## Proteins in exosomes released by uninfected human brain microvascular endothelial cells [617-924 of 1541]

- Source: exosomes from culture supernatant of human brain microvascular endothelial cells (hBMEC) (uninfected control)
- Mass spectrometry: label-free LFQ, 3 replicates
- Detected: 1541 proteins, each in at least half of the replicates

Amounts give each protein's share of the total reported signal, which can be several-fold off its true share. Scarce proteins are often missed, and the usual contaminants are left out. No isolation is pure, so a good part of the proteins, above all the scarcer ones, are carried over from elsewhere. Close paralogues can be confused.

rank	gene	protein	share (ppm)	seen in	usual location
617	ARL8B	ADP-ribosylation factor-like protein 8B	140	3/3	late endosome membrane and lysosome
618	CASK	Peripheral plasma membrane protein CASK	140	3/3	nucleus and cytoplasm
619	PARK7	Parkinson disease protein 7	140	2/3	cell membrane and cytoplasm
620	KNS2	Kinesin light chain 1	140	3/3	
621	SMC2	Structural maintenance of chromosomes protein 2	140	3/3	nucleus and cytoplasm
622	ITGB3	Integrin beta-3	140	2/3	cell membrane and cell projection
623	SEPTIN11	Septin-11	140	3/3	cytoplasm and cytoskeleton
624	NOP2	28S rRNA (cytosine(4447)-C(5))-methyltransferase	140	3/3	nucleus and nucleolus
625	ACOT7	Cytosolic acyl coenzyme A thioester hydrolase	140	3/3	cytoplasm and cytosol
626	FARSA	Phenylalanine--tRNA ligase alpha subunit	140	2/3	cytoplasm
627	SSBP1	Single-stranded DNA-binding protein, mitochondrial	140	3/3	mitochondrion
628	HNRNPR	Heterogeneous nuclear ribonucleoprotein R	140	3/3	nucleus and microsome
629	TGFB1	Transforming growth factor beta-1 proprotein	140	3/3	secreted and extracellular space
630	DNPEP	Aspartyl aminopeptidase	140	3/3	cytoplasm
631	TFPI	Tissue factor pathway inhibitor	140	3/3	secreted and microsome membrane
632	TTLL12	Tubulin--tyrosine ligase-like protein 12	140	3/3	cytoplasm and midbody
633	NAP1L1	Nucleosome assembly protein 1-like 1	140	3/3	
634	RPL9	Large ribosomal subunit protein uL6	130	3/3	cytoplasm
635	RAB22A	Ras-related protein Rab-22A	130	3/3	endosome membrane and cell membrane
636	AP2A1	AP-2 complex subunit alpha-1	130	3/3	cell membrane and membrane
637	YBX1	Y-box-binding protein 1	130	3/3	cytoplasm and nucleus
638	ITGB5	Integrin beta-5	130	3/3	cell membrane
639	CPNE1	Copine-1	130	3/3	nucleus and cytoplasm
640	PTK7	Inactive tyrosine-protein kinase 7	130	3/3	membrane and cell junction
641	SNRPD2	Small nuclear ribonucleoprotein Sm D2	130	3/3	cytoplasm and cytosol
642	COPS3	COP9 signalosome complex subunit 3	130	3/3	cytoplasm and nucleus
643	EEF1E1	Eukaryotic translation elongation factor 1 epsilon-1	130	3/3	cytoplasm and cytosol
644	SNRPD3	Small nuclear ribonucleoprotein Sm D3	130	3/3	cytoplasm and cytosol
645	PRPF40A	Pre-mRNA-processing factor 40 homolog A	130	3/3	nucleus
646	SCAMP3	Secretory carrier-associated membrane protein 3	130	3/3	membrane
647	EEF1D	Elongation factor 1-delta	130	3/3	nucleus
648	ABI1	Abl interactor 1	130	3/3	cytoplasm and nucleus
649	C3	Complement C3	130	3/3	secreted and cell surface
650	HNRNPA1	Heterogeneous nuclear ribonucleoprotein A1	130	3/3	nucleus and cytoplasm
651	SNAP23	Synaptosomal-associated protein 23	130	3/3	cell membrane and synapse
652	SLC2A3/SLC2A14	Solute carrier family 2, facilitated glucose transporter member 3	130	3/3	cell membrane and perikaryon
653	NAA15	N-alpha-acetyltransferase 15, NatA auxiliary subunit	130	3/3	cytoplasm and nucleus
654	DDB1	DNA damage-binding protein 1	130	3/3	cytoplasm and nucleus
655	TGFBI	Transforming growth factor-beta-induced protein ig-h3	130	3/3	secreted and extracellular space
656	CS	Citrate synthase, mitochondrial	130	3/3	mitochondrion
657	PTGES3	Prostaglandin E synthase 3	130	3/3	cytoplasm
658	CD55	Complement decay-accelerating factor	120	3/3	cell membrane and secreted
659	TSPAN9	Tetraspanin-9	120	3/3	membrane
660	H2AC21	Histone H2A type 2-B	120	3/3	nucleus and chromosome
661	NPEPPS	Puromycin-sensitive aminopeptidase	120	3/3	cytoplasm and cytosol
662	UEVLD	Ubiquitin-conjugating enzyme E2 variant 3	120	3/3	
663	GJC1	Gap junction gamma-1 protein	120	3/3	cell membrane and cell junction
664	DPYSL2	Dihydropyrimidinase-related protein 2	120	3/3	cytoplasm and cytosol
665	APEH	Acylamino-acid-releasing enzyme	120	3/3	cytoplasm
666	SLC52A2	Solute carrier family 52, riboflavin transporter, member 2	120	3/3	cell membrane
667	SNX9	Sorting nexin-9	120	3/3	cytoplasmic vesicle membrane and cell membrane
668	SF3B5	Splicing factor 3B subunit 5	120	3/3	nucleus
669	SNRPN/SNRPB	Small nuclear ribonucleoprotein-associated protein N	120	3/3	nucleus
670	MIF	Macrophage migration inhibitory factor	120	3/3	secreted and cytoplasm
671	GLG1	Golgi apparatus protein 1	120	3/3	Golgi and cytoplasm
672	PSME3	Proteasome activator complex subunit 3	120	3/3	nucleus and cytoplasm
673	VASP	Vasodilator-stimulated phosphoprotein	120	3/3	
674	NEDD4L	E3 ubiquitin-protein ligase NEDD4-like	120	3/3	cytoplasm and Golgi
675	SERINC1	Serine incorporator 1	120	3/3	endoplasmic reticulum
676	RPS28	Small ribosomal subunit protein eS28	120	3/3	cytoplasm and cytosol
677	RANBP1	Ran-specific GTPase-activating protein	120	3/3	
678	CORO1C	Coronin-1C	120	3/3	cell membrane and cell projection
679	PDIA3	Protein disulfide-isomerase A3	110	3/3	endoplasmic reticulum and melanosome
680	UGDH	UDP-glucose 6-dehydrogenase	110	3/3	
681	UBA6	Ubiquitin-like modifier-activating enzyme 6	110	3/3	
682	GSTP1	Glutathione S-transferase P	110	3/3	cytoplasm and mitochondrion
683	WDR1	WD repeat-containing protein 1	110	3/3	cytoplasm and cytoskeleton
684	VPS37C	Vacuolar protein sorting-associated protein 37C	110	3/3	late endosome membrane
685	TALDO1	Transaldolase	110	3/3	nucleus and cytoplasm
686	UBA2	SUMO-activating enzyme subunit 2	110	3/3	cytoplasm and nucleus
687	POLR2A	DNA-directed RNA polymerase II subunit RPB1	110	3/3	nucleus and cytoplasm
688	DOCK7	Dedicator of cytokinesis protein 7	110	3/3	cell projection and axon
689	NOTCH2	Neurogenic locus notch homolog protein 2	110	3/3	cell membrane and nucleus
690	UGP2	UTP--glucose-1-phosphate uridylyltransferase	110	3/3	cytoplasm
691	SRGAP2/SRGAP2B	SLIT-ROBO Rho GTPase-activating protein 2	110	3/3	cell membrane and cell projection
692	TUBA4A	Tubulin alpha-4A chain	110	3/3	cytoplasm and cytoskeleton
693	PLAU	Urokinase-type plasminogen activator	110	3/3	secreted
694	MITD1	MIT domain-containing protein 1	110	3/3	late endosome membrane and midbody
695	EIF2S3/EIF2S3B	Eukaryotic translation initiation factor 2 subunit 3	110	3/3	cytoplasm and cytosol
696	SLC39A6	Zinc transporter ZIP6	110	3/3	cell membrane and cell projection
697	EEF1B2	Elongation factor 1-beta	110	3/3	
698	NCAPH	Condensin complex subunit 2	110	3/3	nucleus and cytoplasm
699	NCBP1	Nuclear cap-binding protein subunit 1	110	3/3	nucleus and cytoplasm
700	XPO7	Exportin-7	110	3/3	cytoplasm and nucleus
701	CAT	Catalase	110	3/3	peroxisome
702	PFAS	Phosphoribosylformylglycinamidine synthase	110	3/3	cytoplasm
703	SDC4	Syndecan-4	110	3/3	membrane and secreted
704	CCAR2	Cell cycle and apoptosis regulator protein 2	110	3/3	nucleus and cytoplasm
705	SNRPA1	U2 small nuclear ribonucleoprotein A'	110	2/3	nucleus
706	NANS	N-acetylneuraminate-9-phosphate synthase	110	3/3	
707	GFPT1	Glutamine--fructose-6-phosphate aminotransferase [isomerizing] 1	110	3/3	
708	NSF	Vesicle-fusing ATPase	110	3/3	cytoplasm
709	PLS3	Plastin-3	110	3/3	cytoplasm
710	CD58	Lymphocyte function-associated antigen 3	100	3/3	cell membrane
711	MATR3	Matrin-3	100	2/3	nucleus
712	CD40	Tumor necrosis factor receptor superfamily member 5	100	3/3	cell membrane and secreted
713	MEAK7	MTOR-associated protein MEAK7	100	3/3	membrane and cytoplasm
714	SRSF4	Serine/arginine-rich splicing factor 4	100	3/3	nucleus
715	EVA1A	Protein eva-1 homolog A	100	2/3	endoplasmic reticulum and lysosome
716	SLC25A6/SLC25A5/SLC25A4	ADP/ATP translocase 3	100	3/3	mitochondrion and membrane
717	ATP5F1A	ATP synthase F(1) complex subunit alpha, mitochondrial	100	3/3	mitochondrion and cell membrane
718	HSPA9	Stress-70 protein, mitochondrial	100	3/3	mitochondrion and nucleus
719	CBS	Cystathionine beta-synthase	100	3/3	cytoplasm and nucleus
720	SF3B2	Splicing factor 3B subunit 2	100	2/3	nucleus
721	KRT7	Keratin, type II cytoskeletal 7	100	3/3	cytoplasm
722	ECPAS	Proteasome adapter and scaffold protein ECM29	100	3/3	endoplasmic reticulum and endosome
723	CKAP5	Cytoskeleton-associated protein 5	100	2/3	cytoplasm and cytoskeleton
724	ACACA	Acetyl-CoA carboxylase 1	100	3/3	cytoplasm and cytosol
725	H1-10	Histone H1.10	100	2/3	nucleus and chromosome
726	KHDRBS1	KH domain-containing, RNA-binding, signal transduction-associated protein 1	100	2/3	nucleus and cytoplasm
727	CYRIB	CYFIP-related Rac1 interactor B	100	3/3	membrane and mitochondrion
728	LRRN4	Leucine-rich repeat neuronal protein 4	100	2/3	membrane
729	RAB18	Ras-related protein Rab-18	99	3/3	endoplasmic reticulum and Golgi
730	NF1	Neurofibromin	99	3/3	nucleus and nucleolus
731	DLG1	Disks large homolog 1	98	3/3	cell membrane and basolateral cell membrane
732	KIRREL1	Kin of IRRE-like protein 1	98	3/3	cell membrane
733	TOP2A	DNA topoisomerase 2-alpha	98	3/3	cytoplasm and nucleus
734	CD99	CD99 antigen	98	3/3	membrane
735	ECE1	Endothelin-converting enzyme 1	98	3/3	cell membrane
736	SAMHD1	Deoxynucleoside triphosphate triphosphohydrolase SAMHD1	98	3/3	nucleus and chromosome
737	HMGA1	High mobility group protein HMG-I/HMG-Y	97	2/3	nucleus and chromosome
738	DNM2	Dynamin-2	97	3/3	cytoplasm and cytoskeleton
739	ADGRG6	Adhesion G-protein coupled receptor G6	97	3/3	cell membrane
740	STMN1	Stathmin	97	3/3	cytoplasm and cytoskeleton
741	SLC39A14	Metal cation symporter ZIP14	97	2/3	cell membrane and apical cell membrane
742	PFKL	ATP-dependent 6-phosphofructokinase, liver type	97	3/3	cytoplasm
743	UPF1	Regulator of nonsense transcripts 1	96	3/3	cytoplasm and p-body
744	EIF3M	Eukaryotic translation initiation factor 3 subunit M	96	3/3	cytoplasm
745	PACSIN2	Protein kinase C and casein kinase substrate in neurons protein 2	96	3/3	cytoplasm and cytoskeleton
746	ROR1	Inactive tyrosine-protein kinase transmembrane receptor ROR1	96	3/3	membrane and cell projection
747	MCM6	DNA replication licensing factor MCM6	96	3/3	nucleus and chromosome
748	KRAS	GTPase KRas	95	3/3	cell membrane and endomembrane system
749	ALDH16A1	Aldehyde dehydrogenase family 16 member A1	94	3/3	
750	RANGAP1	Ran GTPase-activating protein 1	94	3/3	cytoplasm and nucleus
751	ASNS	Asparagine synthetase [glutamine-hydrolyzing]	94	3/3	
752	ATRN	Attractin	93	3/3	cell membrane and secreted
753	PVR	Poliovirus receptor	93	3/3	cell membrane and secreted
754	SLC4A2	Anion exchange protein 2	93	3/3	apical cell membrane and basolateral cell membrane
755	RPL22	Large ribosomal subunit protein eL22	93	3/3	cytoplasm
756	SRP68	Signal recognition particle subunit SRP68	92	2/3	cytoplasm and nucleus
757	LMAN1	Protein ERGIC-53	92	3/3	endoplasmic reticulum and Golgi
758	SERINC3	Serine incorporator 3	92	3/3	cell membrane and Golgi
759	SNRPB2	U2 small nuclear ribonucleoprotein B''	92	3/3	nucleus
760	GNAQ	Guanine nucleotide-binding protein G(q) subunit alpha	92	3/3	cell membrane and Golgi
761	CAV2	Caveolin-2	92	3/3	nucleus and cytoplasm
762	IDH1	Isocitrate dehydrogenase [NADP] cytoplasmic	91	3/3	cytoplasm and cytosol
763	TBCE/CHTF18	Tubulin-specific chaperone E	91	2/3	cytoplasm and cytoskeleton
764	PRDX5	Peroxiredoxin-5, mitochondrial	91	3/3	mitochondrion and cytoplasm
765	RFTN1	Raftlin	91	3/3	cell membrane and cytoplasm
766	HNRNPD	Heterogeneous nuclear ribonucleoprotein D0	91	3/3	nucleus and cytoplasm
767	ENG	Endoglin	90	3/3	cell membrane
768	STXBP3	Syntaxin-binding protein 3	89	3/3	cytoplasm and cytosol
769	CLSTN1	Calsyntenin-1	89	3/3	postsynaptic cell membrane and endoplasmic reticulum
770	RSL1D1	Ribosomal L1 domain-containing protein 1	89	3/3	nucleus and nucleolus
771	DDX1	ATP-dependent RNA helicase DDX1	88	2/3	nucleus and cytoplasm
772	TWF1	Twinfilin-1	87	3/3	cytoplasm and cytoskeleton
773	EIF2A	Eukaryotic translation initiation factor 2A	87	3/3	
774	CDC37	Hsp90 co-chaperone Cdc37	87	3/3	cytoplasm
775	COPS4	COP9 signalosome complex subunit 4	86	3/3	cytoplasm and nucleus
776	ALCAM	CD166 antigen	86	3/3	cell membrane and cell projection
777	SRP72	Signal recognition particle subunit SRP72	86	3/3	cytoplasm and endoplasmic reticulum
778	PPIB	Peptidyl-prolyl cis-trans isomerase B	85	3/3	virion and endoplasmic reticulum
779	EIF2S1	Eukaryotic translation initiation factor 2 subunit 1	85	3/3	cytoplasm and stress granule
780	TSN	Translin	85	3/3	cytoplasm and nucleus
781	ITM2C	Integral membrane protein 2C	85	3/3	lysosome and cell membrane
782	IQGAP3	Ras GTPase-activating-like protein IQGAP3	84	3/3	
783	COCH	Cochlin	84	3/3	secreted and extracellular space
784	TUBB6	Tubulin beta chain	84	3/3	
785	NUP93	Nuclear pore complex protein Nup93	84	3/3	nucleus and nuclear pore complex
786	PTBP1	Polypyrimidine tract-binding protein 1	84	3/3	nucleus
787	PSMD5	26S proteasome non-ATPase regulatory subunit 5	82	3/3	
788	U2AF2	Splicing factor U2AF 65 kDa subunit	82	3/3	nucleus
789	PPA1	Inorganic pyrophosphatase	82	3/3	cytoplasm
790	SNTB2	Beta-2-syntrophin	82	3/3	membrane and cytoplasmic vesicle
791	MAT2A	S-adenosylmethionine synthase isoform type-2	82	3/3	
792	LAP3	Cytosol aminopeptidase	81	3/3	cytoplasm
793	UBE2M	NEDD8-conjugating enzyme Ubc12	81	3/3	
794	NUMA1	Nuclear mitotic apparatus protein 1	81	2/3	nucleus and nucleoplasm
795	SH3GL1	Endophilin-A2	81	3/3	cytoplasm and early endosome membrane
796	ACAT2	Acetyl-CoA acetyltransferase, cytosolic	80	3/3	cytoplasm and cytosol
797	MDH1	Malate dehydrogenase, cytoplasmic	80	3/3	cytoplasm and cytosol
798	ADK	Adenosine kinase	80	3/3	nucleus and cytoplasm
799	OLA1	Obg-like ATPase 1	80	3/3	cytoplasm and nucleus
800	ERH	Enhancer of rudimentary homolog	80	3/3	nucleus
801	SNX3	Sorting nexin-3	80	3/3	early endosome and cytoplasmic vesicle
802	ATP6V1A	V-type proton ATPase catalytic subunit A	80	3/3	cytoplasm and cytosol
803	L1CAM	Neural cell adhesion molecule L1	80	3/3	cell membrane and cell projection
804	LPAR1	Lysophosphatidic acid receptor 1	79	3/3	cell surface and cell membrane
805	RAB5B	Ras-related protein Rab-5B	79	3/3	cell membrane and early endosome membrane
806	ELP1	Elongator complex protein 1	78	3/3	cytoplasm and nucleus
807	SEC31A	Protein transport protein Sec31A	78	3/3	cytoplasm and cytoplasmic vesicle
808	USP5	Ubiquitin carboxyl-terminal hydrolase 5	78	3/3	cytoplasm and stress granule
809	RSU1	Ras suppressor protein 1	77	3/3	
810	CDH2	Cadherin-2	77	3/3	cell membrane and sarcolemma
811	KPNA2	Importin subunit alpha-1	77	3/3	cytoplasm and nucleus
812	BTN2A1	Butyrophilin subfamily 2 member A1	77	2/3	membrane
813	ADH5	Alcohol dehydrogenase class-3	77	3/3	cytoplasm
814	MAPK1	Mitogen-activated protein kinase 1	77	3/3	cytoplasm and cytoskeleton
815	DYNC1I2	Cytoplasmic dynein 1 intermediate chain 2	77	3/3	cytoplasm and cytoskeleton
816	RBX1	E3 ubiquitin-protein ligase RBX1	77	3/3	cytoplasm and nucleus
817	CD47	Leukocyte surface antigen CD47	76	3/3	cell membrane
818	DERA	Deoxyribose-phosphate aldolase	76	3/3	cytoplasm and cytoplasmic granule
819	SLC19A1	Reduced folate transporter	76	3/3	cell membrane and apical cell membrane
820	SHMT2	Serine hydroxymethyltransferase, mitochondrial	76	3/3	mitochondrion and cytoplasm
821	ABCF2	ATP-binding cassette sub-family F member 2	75	3/3	
822	UBTD1/UBTD2	Ubiquitin domain-containing protein 1	75	3/3	
823	MYBBP1A	Myb-binding protein 1A	74	3/3	cytoplasm and nucleus
824	MTREX	Exosome RNA helicase MTR4	74	2/3	nucleus and nucleoplasm
825	MYO6	Unconventional myosin-VI	74	3/3	Golgi and nucleus
826	PYCR3	Pyrroline-5-carboxylate reductase 3	74	3/3	cytoplasm
827	ZDHHC5	Palmitoyltransferase ZDHHC5	74	2/3	cell membrane and synapse
828	MACF1	Microtubule actin crosslinking factor 1	74	3/3	
829	SVIP/CCDC194	Small VCP/p97-interacting protein	73	2/3	membrane and smooth endoplasmic reticulum membrane
830	SEC13	Protein SEC13 homolog	73	3/3	cytoplasmic vesicle and copii-coated vesicle membrane
831	CCL20	C-C motif chemokine 20	73	2/3	secreted
832	GPS1	COP9 signalosome complex subunit 1	73	3/3	cytoplasm and nucleus
833	WDR18	WD repeat-containing protein 18	72	3/3	nucleus and nucleolus
834	ITGA5	Integrin alpha-5	72	3/3	cell membrane and cell junction
835	SCAMP4	Secretory carrier-associated membrane protein 4	72	3/3	membrane
836	TM9SF2	Transmembrane 9 superfamily member 2	71	2/3	endosome membrane and Golgi
837	SRM	Spermidine synthase	71	3/3	
838	RBM25	RNA-binding protein 25	70	3/3	nucleus and cytoplasm
839	ILK	Scaffold protein ILK	69	3/3	cell junction and focal adhesion
840	APRT	Adenine phosphoribosyltransferase	69	3/3	cytoplasm
841	MYADM	Myeloid-associated differentiation marker	69	2/3	membrane
842	CSNK2A2	Casein kinase II subunit alpha'	68	3/3	nucleus and cytoplasm
843	PI4KA	Phosphatidylinositol 4-kinase alpha	68	3/3	cytoplasm and cell membrane
844	EEF1A2	Elongation factor 1-alpha 2	68	3/3	endoplasmic reticulum
845	SCARB2	Lysosome membrane protein 2	68	3/3	lysosome
846	GDI1	Rab GDP dissociation inhibitor alpha	67	3/3	cytoplasm and Golgi
847	H1-3	Histone H1.3	67	2/3	nucleus and chromosome
848	BZW1	eIF5-mimic protein 2	67	3/3	
849	TNPO3	Transportin-3	67	3/3	nucleus and cytoplasm
850	RAP1A	Ras-related protein Rap-1A	67	3/3	cell membrane and cytoplasm
851	COL7A1	Collagen alpha-1(VII) chain	67	3/3	secreted and extracellular space
852	CD46	Membrane cofactor protein	66	3/3	cytoplasmic vesicle and secretory vesicle
853	NOP58	Nucleolar protein 58	66	3/3	nucleus and nucleolus
854	SYNGR2	Synaptogyrin-2	66	3/3	cytoplasmic vesicle membrane and cytoplasmic vesicle
855	MOV10	Helicase MOV-10	65	3/3	cytoplasm and p-body
856	RPL36A/RPL36AL	Large ribosomal subunit protein eL42	65	3/3	cytoplasm
857	CRYZ	Quinone oxidoreductase	64	3/3	cytoplasm
858	SRRM2	Serine/arginine repetitive matrix protein 2	64	2/3	nucleus
859	NAP1L4	Nucleosome assembly protein 1-like 4	64	3/3	nucleus and cytoplasm
860	CAPNS1	Calpain small subunit 1	64	3/3	cytoplasm and cell membrane
861	HNRNPUL2	Heterogeneous nuclear ribonucleoprotein U-like protein 2	64	3/3	nucleus
862	NPTN	Neuroplastin	64	3/3	cell membrane and postsynaptic density
863	DNM1L	Dynamin-1-like protein	63	3/3	cytoplasm and cytosol
864	ANKFY1	Rabankyrin-5	63	2/3	cytoplasm and endosome membrane
865	HNRNPUL1	Heterogeneous nuclear ribonucleoprotein U-like protein 1	63	3/3	nucleus
866	AMPD2	AMP deaminase 2	63	3/3	
867	AP3B1	AP-3 complex subunit beta-1	63	3/3	cytoplasmic vesicle and clathrin-coated vesicle membrane
868	GTF2I	non-specific serine/threonine protein kinase	63	3/3	
869	TOM1L1	TOM1-like protein 1	63	3/3	Golgi and endosome membrane
870	RHEB	GTP-binding protein Rheb	63	3/3	endomembrane system and lysosome
871	IPO4	Importin-4	63	2/3	cytoplasm and nucleus
872	UBE2V1/UBE2V2	Ubiquitin-conjugating enzyme E2 variant 1	63	3/3	nucleus
873	PTPRA	Receptor-type tyrosine-protein phosphatase alpha	63	3/3	cell membrane and cell junction
874	FKBP1A	Peptidyl-prolyl cis-trans isomerase FKBP1A	62	2/3	cytoplasm and cytosol
875	HDAC2	Histone deacetylase 2	62	3/3	nucleus and cytoplasm
876	CSDE1	Cold shock domain-containing protein E1	61	3/3	cytoplasm and stress granule
877	CPNE2	Copine-2	61	3/3	cytoplasm and nucleus
878	NUDC	Nuclear migration protein nudC	61	3/3	cytoplasm and cytoskeleton
879	EIF3K	Eukaryotic translation initiation factor 3 subunit K	61	3/3	nucleus and cytoplasm
880	VAMP8	Vesicle-associated membrane protein 8	60	2/3	lysosome and early endosome membrane
881	AP1M1	AP-1 complex subunit mu-1	60	3/3	Golgi and cytoplasmic vesicle
882	CD70	CD70 antigen	60	3/3	cell membrane
883	SRRM1	Serine/arginine repetitive matrix protein 1	60	3/3	nucleus
884	TRIM25	E3 ubiquitin/ISG15 ligase TRIM25	60	2/3	cytoplasm and stress granule
885	HPRT1	Hypoxanthine-guanine phosphoribosyltransferase	60	3/3	cytoplasm
886	SFPQ	Splicing factor, proline- and glutamine-rich	60	3/3	nucleus and cytoplasm
887	SEC23A	Protein transport protein Sec23A	60	3/3	cytoplasmic vesicle and copii-coated vesicle membrane
888	BLMH	Bleomycin hydrolase	60	3/3	cytoplasm and cytoplasmic granule
889	DDAH1	N(G),N(G)-dimethylarginine dimethylaminohydrolase 1	59	3/3	
890	ZC3HAV1	Zinc finger CCCH-type antiviral protein 1	59	3/3	cytoplasm and nucleus
891	DIAPH1	Protein diaphanous homolog 1	59	2/3	cell membrane and cell projection
892	SLC30A1	Proton-coupled zinc antiporter SLC30A1	59	3/3	cell membrane and basolateral cell membrane
893	RAP2B	Ras-related protein Rap-2b	59	3/3	recycling endosome membrane
894	SPINT2	Kunitz-type protease inhibitor 2	58	3/3	cell membrane and cytoplasm
895	EIF6	Eukaryotic translation initiation factor 6	58	3/3	cytoplasm and nucleus
896	MTA2	Metastasis-associated protein MTA2	58	3/3	nucleus
897	NECTIN2	Nectin-2	58	3/3	cell membrane
898	ACTL6A	Actin-like protein 6A	58	3/3	nucleus
899	DYNLL1/DYNLL2	Dynein light chain 1, cytoplasmic	57	3/3	cytoplasm and cytoskeleton
900	TUBB8	Tubulin beta-8 chain	57	2/3	cytoplasm and cytoskeleton
901	DBN1	Drebrin	57	3/3	cytoplasm and cell projection
902	RAB5A	Ras-related protein Rab-5A	57	3/3	cell membrane and early endosome membrane
903	RPA2	Replication protein A 32 kDa subunit	56	3/3	nucleus and pml body
904	FARSB	Phenylalanine--tRNA ligase beta subunit	56	3/3	cytoplasm
905	ISYNA1	Inositol-3-phosphate synthase 1	56	3/3	cytoplasm
906	ABCC1	Multidrug resistance-associated protein 1	56	3/3	cell membrane and basolateral cell membrane
907	AIMP1	Aminoacyl tRNA synthase complex-interacting multifunctional protein 1	56	3/3	nucleus and cytoplasm
908	TMBIM1	Protein lifeguard 3	55	3/3	membrane and lysosome
909	MYH10	Myosin-10	55	3/3	cell projection and lamellipodium
910	GLIPR2	Golgi-associated plant pathogenesis-related protein 1	55	3/3	Golgi
911	SBDS	Ribosome maturation protein SBDS	55	3/3	cytoplasm and nucleus
912	MAP4K4	Mitogen-activated protein kinase kinase kinase kinase 4	55	3/3	
913	PCMT1	Protein-L-isoaspartate(D-aspartate) O-methyltransferase	55	3/3	cytoplasm and cytosol
914	SMURF2	E3 ubiquitin-protein ligase SMURF2	55	3/3	nucleus and cytoplasm
915	VPS4B	Vacuolar protein sorting-associated protein 4B	55	3/3	late endosome membrane
916	LAMP2	Lysosome-associated membrane glycoprotein 2	55	3/3	lysosome and endosome membrane
917	GLUD1/GLUD2	Glutamate dehydrogenase 1, mitochondrial	54	3/3	mitochondrion and endoplasmic reticulum
918	EIF3I	Eukaryotic translation initiation factor 3 subunit I	54	3/3	cytoplasm
919	SF3A2	Splicing factor 3A subunit 2	54	2/3	nucleus
920	USP24	Ubiquitin carboxyl-terminal hydrolase 24	54	3/3	
921	SSRP1	FACT complex subunit SSRP1	54	3/3	nucleus and nucleolus
922	TOR1B	Torsin-1B	54	3/3	endoplasmic reticulum and nucleus
923	GLMN	Glomulin	54	3/3	
924	PRKAG1	5'-AMP-activated protein kinase subunit gamma-1	53	3/3	